LMXM_22_0770 Putative NADH-cytochrome b5 reductase in Leishmania mexicana

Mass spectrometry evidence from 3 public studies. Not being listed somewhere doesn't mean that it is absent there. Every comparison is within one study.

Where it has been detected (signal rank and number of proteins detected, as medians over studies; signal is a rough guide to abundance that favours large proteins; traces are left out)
• cultured cells [#180 of 500 (1 study)]

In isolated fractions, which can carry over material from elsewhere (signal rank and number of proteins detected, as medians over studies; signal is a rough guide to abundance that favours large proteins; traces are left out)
• metacyclic promastigotes, flagella (Leishmania amazonensis with Leishmania mexicana with Leishmania infantum) [#820 of 9100 (1 study)]

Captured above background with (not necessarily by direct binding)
• probe 3 pull-down vs DMSO no-probe control [live Leishmania mexicana promastigotes, streptavidin pull-down after click-chemistry labelling]: 3.1x (n=2)